KIF1B Kinesin family member 1B, Chlorocebus sabaeus [A0A0D9S8P0]

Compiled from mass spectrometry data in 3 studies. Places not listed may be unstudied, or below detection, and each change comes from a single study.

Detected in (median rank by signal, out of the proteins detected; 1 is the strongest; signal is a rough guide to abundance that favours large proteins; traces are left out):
  Vero E6 cells | rank 1200 of 5100 (2 studies, 1200 to 1300)
  Vero E6 cells (Chlorocebus sabaeus with Severe acute respiratory syndrome coronavirus 2) | rank 1400 of 5200 (2 studies, 1300 to 1500)
  COS-7 cells | rank 4300 of 7900 (1 study)